Metabolite changes in human BeWo trophoblast cells after 180 µM MEHP, negative ion mode

MEHP, the primary metabolite of the phthalate plasticizer DEHP, is studied as a placental toxicant because it crosses into the placenta and can act on PPAR signalling. BeWo choriocarcinoma cells were treated with 180 µM MEHP or 0.05% DMSO for 24 hours. Cell extracts were analysed by reversed-phase LC-MS in negative mode against a panel of known compounds.

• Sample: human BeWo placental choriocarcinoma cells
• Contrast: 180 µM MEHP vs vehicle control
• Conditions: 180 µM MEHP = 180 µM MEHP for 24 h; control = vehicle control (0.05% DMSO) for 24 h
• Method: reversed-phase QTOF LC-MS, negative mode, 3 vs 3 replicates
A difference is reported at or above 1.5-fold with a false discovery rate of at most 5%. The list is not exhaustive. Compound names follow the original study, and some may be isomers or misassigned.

Of 56 compounds tested, 1 was higher and none lower in “180 µM MEHP” than in “control”.

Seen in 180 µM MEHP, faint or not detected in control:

| compound | replicates detected |
| --- | --- |
| Phthalic acid | 3/3 |

Phthalic acid appears only in exposed cells and most likely reflects the MEHP dose itself rather than a cellular response.